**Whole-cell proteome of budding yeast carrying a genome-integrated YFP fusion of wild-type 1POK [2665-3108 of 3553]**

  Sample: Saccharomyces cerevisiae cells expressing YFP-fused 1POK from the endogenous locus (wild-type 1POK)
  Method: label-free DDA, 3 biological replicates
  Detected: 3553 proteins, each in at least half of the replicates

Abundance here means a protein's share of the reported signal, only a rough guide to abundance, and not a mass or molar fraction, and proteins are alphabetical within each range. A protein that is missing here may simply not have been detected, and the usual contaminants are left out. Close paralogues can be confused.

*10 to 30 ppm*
gene	protein id	name
AAC3	P18238	ADP,ATP carrier protein 3
ABZ2	Q03266	Aminodeoxychorismate lyase
ADH5	P38113	Alcohol dehydrogenase 5
AIM18	P38884	Altered inheritance of mitochondria protein 18, mitochondrial
AIM3	P38266	Altered inheritance of mitochondria protein 3
AIM46	P38885	Altered inheritance of mitochondria protein 46, mitochondrial
ALF1	P53904	Tubulin-specific chaperone B
ALG2	P43636	Alpha-1,3/1,6-mannosyltransferase ALG2
ALG5	P40350	Dolichyl-phosphate beta-glucosyltransferase
ALY2	P47029	Arrestin-related trafficking adapter 3
AME1	P38313	Inner kinetochore subunit AME1
ARF3	P40994	ADP-ribosylation factor 3
ARG3	P05150	Ornithine carbamoyltransferase
ARG82	P07250	Inositol polyphosphate multikinase
ASG1	P40467	Activator of stress genes 1
ASK1	P35734	DASH complex subunit ASK1
ATE1	P16639	Arginyl-tRNA--protein transferase 1
ATG21	Q02887	Autophagy-related protein 21
ATG3	P40344	Autophagy-related protein 3
ATG4	P53867	Cysteine protease ATG4
ATG8	P38182	Autophagy-related protein 8
ATM1	P40416	Iron-sulfur clusters transporter ATM1, mitochondrial
ATP19	P81451	ATP synthase subunit K, mitochondrial
AVT4	P50944	Vacuolar amino acid transporter 4
AXL2	P38928	Axial budding pattern protein 2
BER1	Q06688	SRR1-like protein BER1
BIG1	P38813	Protein BIG1
BIK1	P11709	Nuclear fusion protein BIK1
BIO3	P50277	Adenosylmethionine-8-amino-7-oxononanoate aminotransferase
BIO4	P53630	Dethiobiotin synthetase
BMT6	Q12291	25S rRNA (uridine(2843)-N(3))-methyltransferase
BOL1	Q3E793	BolA-like protein 1
BOL2	P53082	BolA-like protein 2
BPH1	P25356	Beige protein homolog 1
BRE2	P43132	COMPASS component BRE2
BRF1	P29056	Transcription factor IIIB 70 kDa subunit
BUD16	P39988	Putative pyridoxal kinase BUD16
BUD17	P53727	Putative pyridoxal kinase BUD17
BUD7	Q08754	Bud site selection protein 7
BUL2	Q03758	Ubiquitin ligase-binding protein BUL2
CAB5	Q03941	Dephospho-CoA kinase CAB5
CAT5	P41735	5-demethoxyubiquinone hydroxylase, mitochondrial
CBK1	P53894	Serine/threonine-protein kinase CBK1
CBP2	P03874	Cytochrome B pre-mRNA-processing protein 2
CDC16	P09798	Anaphase-promoting complex subunit CDC16
CEM1	P39525	3-oxoacyl-[acyl-carrier-protein] synthase homolog
CFD1	P40558	Cytosolic Fe-S cluster assembly factor CFD1
CHS2	P14180	Chitin synthase 2
CIT2	P08679	Citrate synthase, peroxisomal
CLA4	P48562	Serine/threonine-protein kinase CLA4
CMC2	Q3E7A4	COX assembly mitochondrial protein 2
CMR1	Q12510	DNA damage-binding protein CMR1
COA3	Q3E7B2	Cytochrome c oxidase assembly factor 3, mitochondrial
COA6	Q3E846	Cytochrome c oxidase assembly factor 6
COQ4	O13525	Ubiquinone biosynthesis protein COQ4, mitochondrial
COX11	P19516	Cytochrome c oxidase assembly protein COX11, mitochondrial
COX14	P39103	Cytochrome c oxidase assembly protein COX14
COX15	P40086	Heme A synthase COX15
COX17	Q12287	Cytochrome c oxidase copper chaperone
COX20	Q04935	Cytochrome c oxidase assembly protein COX20, mitochondrial
COX9	P07255	Cytochrome c oxidase subunit 9, mitochondrial
CRM2	Q12275	Homeostatic regulator of DAG
CSM1	P25651	Monopolin complex subunit CSM1
CSM3	Q04659	Chromosome segregation in meiosis protein 3
CTF18	P49956	Chromosome transmission fidelity protein 18
CTF8	P38877	Chromosome transmission fidelity protein 8
CTK1	Q03957	CTD kinase subunit alpha
CTR1	P49573	Copper transport protein CTR1
CUE3	P53137	RQC trigger complex subunit CUE3
CWC15	Q03772	Pre-mRNA-splicing factor CWC15
CWC27	Q02770	Peptidyl-prolyl isomerase CWC27
CWH43	P25618	Protein CWH43
CYB5	P40312	Cytochrome b5
CYC3	P06182	Holocytochrome-c synthase
CYK3	Q07533	Cytokinesis protein 3
CYT2	Q00873	Holocytochrome-c1 synthase
DAD2	P36162	DASH complex subunit DAD2
DAT1	P13483	Oligo(A)/oligo(T)-binding protein
DBF2	P22204	Cell cycle protein kinase DBF2
DBP1	P24784	ATP-dependent RNA helicase DBP1
DBP7	P36120	ATP-dependent RNA helicase DBP7
DCD1	P06773	Deoxycytidylate deaminase
DCK1	Q06409	DOCK-like protein 1
DCR2	Q05924	Phosphatase DCR2
DHR2	P36009	Probable ATP-dependent RNA helicase DHR2
DLS1	P40366	Protein DLS1
DMA1	P38823	E3 ubiquitin-protein ligase DMA1
DMA2	P53924	E3 ubiquitin-protein ligase DMA2
DML1	Q03652	Protein DML1
DPB3	P27344	DNA polymerase epsilon subunit C
DPH1	P40487	2-(3-amino-3-carboxypropyl)histidine synthase subunit 1
DSS4	P32601	Protein DSS4
DUF1	Q99247	DUB-associated factor 1
DUG3	P53871	Probable glutamine amidotransferase DUG3
DUN1	P39009	DNA damage response protein kinase DUN1
DUS4	Q06063	tRNA-dihydrouridine(20a/20b) synthase [NAD(P)+]
EAF5	P39995	Chromatin modification-related protein EAF5
EAF6	P47128	Chromatin modification-related protein EAF6
ECM19	Q06011	Protein ECM19
ECM2	P38241	Pre-mRNA-splicing factor SLT11
ECM21	P38167	Protein ECM21
EFM2	P38347	Protein-lysine N-methyltransferase EFM2
EGH1	P40566	Ergosteryl-beta-glucosidase
EGT2	P42835	Protein EGT2
ELC1	Q03071	Elongin-C
EMC10	Q12025	Endoplasmic reticulum membrane protein complex subunit 10
EMP46	Q12396	Protein EMP46
EPL1	P43572	Enhancer of polycomb-like protein 1
ERG25	P53045	C-4 methylsterol oxidase ERG25
ERG29	P40207	Ergosterol biosynthesis protein 29
ERG4	P25340	Delta(24(24(1)))-sterol reductase ERG4
FDO1	P40214	Protein FDO1
FHL1	P39521	Pre-rRNA-processing protein FHL1
FIG4	P42837	Polyphosphoinositide phosphatase
FOB1	O13329	DNA replication fork-blocking protein FOB1
FPK1	P53739	Flippase kinase 1
FRE1	P32791	Ferric/cupric reductase transmembrane component 1
FTR1	P40088	Plasma membrane iron permease
FYV4	P38783	Small ribosomal subunit protein mS41
FZO1	P38297	Mitofusin FZO1
GAT1	P43574	Transcriptional regulatory protein GAT1
GCN5	Q03330	Histone acetyltransferase GCN5
GEP7	P53171	Genetic interactor of prohibitin 7, mitochondrial
GIS1	Q03833	Transcriptional activator/repressor GIS1
GLE2	P40066	mRNA export factor GLE2
GPG1	P53130	Heterotrimeric G protein gamma subunit GPG1
GPI8	P49018	GPI-anchor transamidase
GPN3	Q06543	GPN-loop GTPase 3
GPT2	P36148	Glycerol-3-phosphate O-acyltransferase 2
GRX6	Q12438	Monothiol glutaredoxin-6
GTR1	Q00582	GTP-binding protein GTR1
GTR2	P53290	GTP-binding protein GTR2
GTT3	P39996	Glutathione transferase 3
GYP1	Q08484	GTPase-activating protein GYP1
HAA1	Q12753	Transcriptional activator HAA1
HDA1	P53973	Histone deacetylase HDA1
HEF3	P53978	Elongation factor 3B
HFI1	Q12060	SAGA complex subunit HFI1
HIT1	P46973	Protein HIT1
HNT2	P49775	Bis(5'-adenosyl)-triphosphatase
HOS3	Q02959	Histone deacetylase HOS3
HSH49	Q99181	Protein HSH49
IBD2	P53892	Protein IBD2
IFH1	P39520	Protein IFH1
IKI1	P38874	Elongator complex protein 5
IMP2'	P32351	Sugar utilization regulatory protein IMP2
INA17	Q02888	Inner membrane assembly complex subunit 17
INP52	P50942	Polyphosphatidylinositol phosphatase INP52
INP54	Q08227	Phosphatidylinositol 4,5-bisphosphate 5-phosphatase INP54
IRC25	Q07951	Proteasome chaperone 3
ISC1	P40015	Inositol phosphosphingolipids phospholipase C
ITT1	Q04638	E3 ubiquitin-protein ligase ITT1
IWR1	Q07532	RNA polymerase II nuclear localization protein IWR1
JAC1	P53193	J-type co-chaperone JAC1, mitochondrial
JNM1	P36224	Nuclear migration protein JNM1
KAE1	P36132	tRNA N6-adenosine threonylcarbamoyltransferase
KAR5	Q04746	Nuclear fusion protein KAR5
KEI1	Q06346	Inositol phosphorylceramide synthase regulatory subunit KEI1
KEX2	P13134	Kexin
KIN28	P06242	Serine/threonine-protein kinase KIN28
KIP3	P53086	Kinesin-like protein KIP3
KSS1	P14681	Mitogen-activated protein kinase KSS1
KXD1	P53158	Biogenesis of lysosome-related organelles complex 1 subunit KXD1
LAA2	P32788	Clathrin adapter accessory protein LAA2
LAS1	P36146	Protein LAS1
LCB5	Q06147	Sphingoid long chain base kinase 5
LCL2	Q08045	Long chronological lifespan protein 2
LGE1	Q02796	Transcriptional regulatory protein LGE1
LIP1	Q03579	Ceramide synthase subunit LIP1
LNP1	P38878	Endoplasmic reticulum junction formation protein lunapark
LOT6	Q07923	NAD(P)H-dependent FMN reductase LOT6
MBP1	P39678	Transcription factor MBP1
MCT1	Q12283	Malonyl CoA-acyl carrier protein transacylase, mitochondrial
MDL1	P33310	ATP-dependent permease MDL1, mitochondrial
MDL2	P33311	ATP-dependent permease MDL2, mitochondrial
MED7	Q08278	Mediator of RNA polymerase II transcription subunit 7
MET14	Q02196	Adenylyl-sulfate kinase
MET4	P32389	Transcriptional activator of sulfur metabolism MET4
MFB1	Q04922	Mitochondrial F-box protein MFB1
MHF1	Q3E835	Inner kinetochore subunit MHF1
MHF2	Q3E829	Inner kinetochore subunit MHF2
MHT1	Q12525	Homocysteine S-methyltransferase 1
MIC10	Q96VH5	MICOS complex subunit MIC10
MIC12	P38341	MICOS complex subunit MIC12
MIT1	P40002	Transcriptional regulator MIT1
MKK1	P32490	MAP kinase kinase MKK1/SSP32
MKS1	P34072	Negative regulator of RAS-cAMP pathway
MLH1	P38920	DNA mismatch repair protein MLH1
MMT2	Q08970	Mitochondrial metal transporter 2
MNL1	P38888	ER degradation-enhancing alpha-mannosidase-like protein 1
MNT3	P40549	Alpha-1,3-mannosyltransferase MNT3
MPC1	P53157	Mitochondrial pyruvate carrier 1
MPS1	P54199	Serine/threonine-protein kinase MPS1
MPT5	P39016	Suppressor protein MPT5
MRM1	P25270	rRNA methyltransferase 1, mitochondrial
MRP17	P28778	Small ribosomal subunit protein bS6m
MRP49	P32388	Large ribosomal subunit protein mL61
MRPL23	Q12487	Large ribosomal subunit protein uL13m
MRPL27	P36526	Large ribosomal subunit protein mL41
MRPL31	P14063	Large ribosomal subunit protein mL60
MRPL36	P36531	Large ribosomal subunit protein bL31m
MRPL44	P19956	Large ribosomal subunit protein mL53
MRS1	P07266	Mitochondrial RNA-splicing protein MRS1
MSB1	P21339	Morphogenesis-related protein MSB1
MSH3	P25336	DNA mismatch repair protein MSH3
MSI1	P13712	Histone-binding protein MSI1
MSN2	P33748	Zinc finger protein MSN2
MSR1	P38714	Arginine--tRNA ligase, mitochondrial
MST1	P07236	Threonine--tRNA ligase, mitochondrial
MTF1	P14908	Mitochondrial transcription factor 1
MUD2	P36084	Splicing factor MUD2
MVB12	P42939	Multivesicular body sorting factor 12
NAR1	P23503	Cytosolic Fe-S cluster assembly factor NAR1
NCE102	Q12207	Non-classical export protein 2
NCE103	P53615	Carbonic anhydrase
NDC1	P32500	Nucleoporin NDC1
NHA1	Q99271	Na(+)/H(+) antiporter
NIP100	P33420	Protein NIP100
NKP2	Q06162	Inner kinetochore subunit NKP2
NNF1	P47149	Kinetochore-associated protein NNF1
NOP19	P53317	Nucleolar protein 19
NPP1	P25353	Ectonucleotide pyrophosphatase/phosphodiesterase 1
NPY1	P53164	NAD-capped RNA hydrolase NPY1
NRP1	P32770	Putative RNA-binding protein involved in heterochromatin assembly
NSG1	P38837	Protein NSG1
NSL1	Q12143	Kinetochore-associated protein NSL1
NVJ1	P38881	Nucleus-vacuole junction protein 1
OCA2	P53949	Tyrosine-protein phosphatase-like protein OCA2
OCA4	P25366	Protein OCA4
OMA1	P36163	Mitochondrial metalloendopeptidase OMA1
OPY2	Q06810	Protein OPY2
ORC3	P54790	Origin recognition complex subunit 3
ORT1	Q12375	Mitochondrial ornithine transporter 1
OST6	Q03723	Dolichyl-diphosphooligosaccharide--protein glycosyltransferase subunit OST6
OTU1	P43558	Ubiquitin thioesterase OTU1
PBP2	P38151	PAB1-binding protein 2
PDC6	P26263	Pyruvate decarboxylase isozyme 3
PDE2	P06776	3',5'-cyclic-nucleotide phosphodiesterase 2
PEF1	P53238	Peflin
PET494	P07390	COX3 mRNA-specific translational activator PET494
PET54	P10834	Protein PET54
PEX17	P40155	Peroxisomal membrane protein PEX17
PEX25	Q02969	Peroxisomal membrane protein PEX25
PFF1	P38244	Vacuolar membrane protease
PGC1	Q08959	Phosphatidylglycerol phospholipase C
PHO23	P50947	Transcriptional regulatory protein PHO23
PHO3	P24031	Constitutive acid phosphatase
PHR1	P05066	Deoxyribodipyrimidine photo-lyase, mitochondrial
PIN2	Q12057	[PSI+] induction protein 2
PIS1	P06197	CDP-diacylglycerol--inositol 3-phosphatidyltransferase
PKR1	Q03880	V-type ATPase assembly factor PKR1
PLB2	Q03674	Lysophospholipase 2
PNG1	Q02890	Peptide-N(4)-(N-acetyl-beta-glucosaminyl)asparagine amidase
POA1	P38218	ADP-ribose 1''-phosphate phosphatase
POL31	P46957	DNA polymerase delta small subunit
POP5	P28005	Ribonuclease P/MRP protein subunit POP5
POP6	P53218	Ribonucleases P/MRP protein subunit POP6
PPM1	Q04081	Leucine carboxyl methyltransferase 1
PPZ1	P26570	Serine/threonine-protein phosphatase PP-Z1
PRK1	P40494	Actin-regulating kinase PRK1
PRP11	Q07350	Pre-mRNA-splicing factor PRP11
PRP18	P33411	Pre-mRNA-splicing factor 18
PRP28	P23394	Pre-mRNA-splicing ATP-dependent RNA helicase PRP28
PRP31	P49704	Pre-mRNA-processing factor 31
PRP39	P39682	Pre-mRNA-processing factor 39
PRP45	P28004	Pre-mRNA-processing protein 45
PRY3	P47033	Cell wall protein PRY3
PSF1	Q12488	DNA replication complex GINS protein PSF1
PSK2	Q08217	Serine/threonine-protein kinase PSK2
PSR1	Q07800	Phosphatase PSR1
PTC1	P35182	Protein phosphatase 2C homolog 1
PTP1	P25044	Tyrosine-protein phosphatase 1
PUF2	Q12221	mRNA-binding protein PUF2
PXP2	P47148	Peroxisomal protein 2
RAV1	P47104	Regulator of V-ATPase in vacuolar membrane protein 1
RAV2	Q03956	Regulator of V-ATPase in vacuolar membrane protein 2
RAX2	Q12465	Bud site selection protein RAX2
RCO1	Q04779	Transcriptional regulatory protein RCO1
RCR2	Q03446	Protein RCR2
REF2	P42073	RNA end formation protein 2
RGR1	P19263	Mediator of RNA polymerase II transcription subunit 14
RHO2	P06781	GTP-binding protein RHO2
RIB2	Q12362	Bifunctional protein RIB2
RIC1	P40395	Guanine nucleotide exchange factor subunit RIC1
RIM15	P43565	Serine/threonine-protein kinase RIM15
RKM2	Q03942	Ribosomal lysine N-methyltransferase 2
RLP24	Q07915	Ribosome biogenesis protein RLP24
RMD8	P43620	Sporulation protein RMD8
RMR1	P53060	Reduced meiotic recombination protein 1
RNH201	P53942	Ribonuclease H2 subunit A
RNH203	Q12338	Ribonuclease H2 subunit C
ROD1	Q02805	Protein ROD1
ROY1	Q04847	Non-SCF-type F-box protein ROY1
RPF1	P38805	Ribosome production factor 1
RPH1	P39956	DNA damage-responsive transcriptional repressor RPH1
RPL14B	P38754	Large ribosomal subunit protein eL14B
RPL9A	P05738	Large ribosomal subunit protein uL6A
RPS31	P05759	Ubiquitin-ribosomal protein eS31 fusion protein
RRP40	Q08285	Exosome complex component RRP40
RSC1	P53236	Chromatin structure-remodeling complex subunit RSC1
RSE1	Q04693	Pre-mRNA-splicing factor RSE1
RTG1	P32607	Retrograde regulation protein 1
RTS2	P40962	Zinc finger protein RTS2
RTT10	Q08924	tRNA (34-2'-O)-methyltransferase regulator RTT10
RUB1	Q03919	NEDD8-like protein RUB1
RXT3	Q07458	Transcriptional regulatory protein RXT3
SAM35	P14693	Sorting assembly machinery 35 kDa subunit
SAM37	P50110	Sorting assembly machinery 37 kDa subunit
SCW11	P53189	Probable family 17 glucosidase SCW11
SEC11	P15367	Signal peptidase complex catalytic subunit SEC11
SEC12	P11655	Guanine nucleotide-exchange factor SEC12
SED4	P25365	Putative guanine nucleotide-exchange factor SED4
SET5	P38890	Histone-lysine N-methyltransferase SET5
SFL1	P20134	Flocculation suppression protein
SFT2	P38166	Protein transport protein SFT2
SGF29	P25554	SAGA complex subunit SGF29
SHE4	P51534	SWI5-dependent HO expression protein 4
SHQ1	P40486	Protein SHQ1
SIF2	P38262	SIR4-interacting protein SIF2
SIP3	P38717	Membrane-anchored lipid-binding protein SIP3
SIR3	P06701	Regulatory protein SIR3
SKI6	P46948	Exosome complex component SKI6
SKI7	Q08491	Superkiller protein 7
SKI8	Q02793	Antiviral protein SKI8
SKN7	P38889	Transcription factor SKN7
SKO1	Q02100	CRE-binding bZIP protein SKO1
SKS1	Q12505	Serine/threonine-protein kinase SKS1
SLD5	Q03406	DNA replication complex GINS protein SLD5
SLS1	P42900	Sigma-like sequence protein 1, mitochondrial
SMB1	P40018	Small nuclear ribonucleoprotein-associated protein B
SMC2	P38989	Structural maintenance of chromosomes protein 2
SMC6	Q12749	Structural maintenance of chromosomes protein 6
SMF3	Q12078	Iron transporter SMF3
SMK1	P41808	Sporulation-specific mitogen-activated protein kinase SMK1
SMX2	P40204	Small nuclear ribonucleoprotein G
SNF12	P53628	Transcription regulatory protein SNF12
SNF5	P18480	SWI/SNF chromatin-remodeling complex subunit SNF5
SNU23	Q12368	23 kDa U4/U6.U5 small nuclear ribonucleoprotein component
SNZ1	Q03148	Pyridoxal 5'-phosphate synthase subunit SNZ1
SOG2	Q08817	Leucine-rich repeat-containing protein SOG2
SPC24	Q04477	Kinetochore protein SPC24
SPC29	P33419	Spindle pole component 29
SPC97	P38863	Spindle pole body component SPC97
SPE4	Q12455	Spermine synthase SPE4
SPP41	P38904	Protein SPP41
SPT3	P06844	SAGA complex subunit SPT3
SRB5	P32585	Mediator of RNA polymerase II transcription subunit 18
SRB6	P32570	Mediator of RNA polymerase II transcription subunit 22
SRX1	P36077	Sulfiredoxin
SSL2	Q00578	General transcription and DNA repair factor IIH helicase/translocase subunit XPB/SSL2
SSM4	P40318	ERAD-associated E3 ubiquitin-protein ligase DOA10
SSU72	P53538	RNA polymerase II subunit A C-terminal domain phosphatase SSU72
STE18	P18852	Guanine nucleotide-binding protein subunit gamma
STE3	P06783	Pheromone a factor receptor
STR2	P47164	Cystathionine gamma-synthase
STT3	P39007	Dolichyl-diphosphooligosaccharide--protein glycosyltransferase subunit STT3
SUR2	P38992	Sphingolipid C4-hydroxylase SUR2
SVP26	P38869	Protein SVP26
SWP82	P43554	SWI/SNF global transcription activator complex subunit SWP82
SYG1	P40528	Protein SYG1
TAF2	P23255	Transcription initiation factor TFIID subunit 2
TAH1	P25638	TPR repeat-containing protein associated with Hsp90
TAH18	Q12181	NADPH-dependent diflavin oxidoreductase 1
TAP42	Q04372	Type 2A phosphatase-associated protein 42
TCA17	P32613	TRAPP-associated protein TCA17
TDA2	P40045	Topoisomerase I damage affected protein 2
TES1	P41903	Peroxisomal acyl-coenzyme A thioester hydrolase 1
TGL1	P34163	Sterol esterase TGL1
THI20	Q08224	Hydroxymethylpyrimidine/phosphomethylpyrimidine kinase THI20
THI6	P41835	Thiamine biosynthetic bifunctional enzyme
TIM12	P32830	Mitochondrial import inner membrane translocase subunit TIM12
TIM21	P53220	Mitochondrial import inner membrane translocase subunit TIM21
TIM22	Q12328	Mitochondrial import inner membrane translocase subunit TIM22
TMC1	Q08422	AN1-type zinc finger protein TMC1
TOD6	P34219	Transcriptional regulatory protein TOD6
TOS7	Q08157	Uncharacterized membrane protein TOS7
TPK3	P05986	cAMP-dependent protein kinase type 3
TPO3	Q06451	Polyamine transporter 3
TPT1	Q12272	tRNA 2'-phosphotransferase
TRI1	Q05024	Protein TRI1
TRL1	P09880	tRNA ligase
TRM11	Q12463	tRNA (guanine(10)-N(2))-methyltransferase
TRM13	Q12383	tRNA:m(4)X modification enzyme TRM13
TRM9	P49957	tRNA (carboxymethyluridine(34)-5-O)-methyltransferase
TRS130	Q03660	Trafficking protein particle complex II-specific subunit 130
TSC13	Q99190	Very-long-chain enoyl-CoA reductase
TSC3	Q3E790	Serine palmitoyltransferase-regulating protein TSC3
TYR1	P20049	Prephenate dehydrogenase [NADP(+)]
UBC8	P28263	Ubiquitin-conjugating enzyme E2-24 kDa
UGO1	Q03327	Mitochondrial fusion and transport protein UGO1
UME6	P39001	Transcriptional regulatory protein UME6
UNG1	P12887	Uracil-DNA glycosylase
URH1	Q04179	Uridine nucleosidase
URK1	P27515	Uridine kinase
USB1	Q12208	U6 snRNA phosphodiesterase 1
UTP18	P40362	U3 small nucleolar RNA-associated protein 18
VAC7	P53950	Vacuolar segregation protein 7
VIR1	P53185	Protein virilizer
VMA3	P25515	V-type proton ATPase subunit c
VNX1	P42839	Low affinity vacuolar monovalent cation/H(+) antiporter
VPS3	P23643	Vacuolar protein sorting-associated protein 3
VPS30	Q02948	Vacuolar protein sorting-associated protein 30
VPS41	P38959	Vacuolar protein sorting-associated protein 41
VTH1	P40438	VPS10 homolog 1
YAF9	P53930	Protein AF-9 homolog
YAP1802	P53309	Clathrin coat assembly protein AP180B
YBP2	P53169	YAP1-binding protein 2
YCR087C-A	P37263	UPF0743 protein YCR087C-A
YDL085C-A	Q3E7B7	SERF-like protein YDL085C-A
YDR262W	Q12331	FAS1 domain-containing protein YDR262W
YDR514C	Q04408	Uncharacterized protein YDR514C
YEH1	Q07804	Sterol esterase 1
YEL043W	P32618	Uncharacterized protein YEL043W
YGL108C	P53139	Uncharacterized protein YGL108C
YGR021W	P53212	Probable transcriptional regulatory protein HAH1
YGR126W	P53274	Uncharacterized protein YGR126W
YGR237C	P50089	Uncharacterized protein YGR237C
YHR122W	P38829	MIP18 family protein YHR122W
YIF1	P53845	Protein transport protein YIF1
YIH1	P25637	Protein IMPACT homolog
YJL049W	P47048	Uncharacterized protein YJL049W
YJL133C-A	Q3E7A3	Uncharacterized protein YJL133C-A
YJR011C	P47086	Uncharacterized protein YJR011C
YJR085C	P47131	TMEM14 protein homolog YJR085C
YJR142W	P47173	Uncharacterized protein YJR142W
YKR015C	P36111	Uncharacterized protein YKR015C
YLF2	P38746	Obg-like ATPase homolog
YLR225C	Q05948	Uncharacterized SVF1-like protein YLR225C
YLR345W	Q06137	Putative 6-phosphofructo-2-kinase/fructose-2,6-bisphosphatase YLR345W
YLR363W-A	Q3E747	Uncharacterized protein YLR363W-A
YMC2	P38087	Carrier protein YMC2, mitochondrial
YMR087W	Q04299	Probable ADP-ribose 1''-phosphate phosphatase YML087W
YND1	P40009	Golgi apyrase
YNL040W	P53960	Putative alanyl-tRNA editing protein alaX
YNL050C	P53952	Uncharacterized protein YNL050C
YNL058C	P53947	Vacuolar membrane protein YNL058C
YNL165W	P53891	Uncharacterized protein YNL165W
YOR289W	Q12012	Uncharacterized protein YOR289W
YOR304C-A	O14468	Uncharacterized protein YOR304C-A
YPT32	P51996	GTP-binding protein YPT32/YPT11
YSC83	P32792	UPF0744 protein YSC83
YSH1	Q06224	Endoribonuclease YSH1
ZDS2	P54786	Protein ZDS2
ZRC1	P20107	Vacuolar zinc transporter ZRC1